# TG 64:12

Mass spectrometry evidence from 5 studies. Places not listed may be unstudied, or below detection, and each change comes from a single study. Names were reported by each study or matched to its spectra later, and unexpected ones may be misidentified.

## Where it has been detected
  Hep3B cells (Homo sapiens); 1 study
  kidney (Mus musculus); 1 study
  blood serum (Mus musculus); 1 study
  liver (Mus musculus); 1 study

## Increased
  fasted vs fed in TgL mice after tamoxifen — serum of adult mice — 2.4× (n=4)
  oleic acid (24 h) vs basal medium, in wild-type PNPLA3 cells — human Hep3B cells expressing wild-type PNPLA3 — 6.4× (n=12)
  oleic acid (24 h) vs basal medium, in PNPLA3(I148M) cells — human Hep3B cells expressing PNPLA3(I148M) — 3× (n=12)

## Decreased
  lauric acid-rich diet vs normal chow, both with vehicle — plasma of female mice with experimental autoimmune encephalomyelitis — 22× (n=9)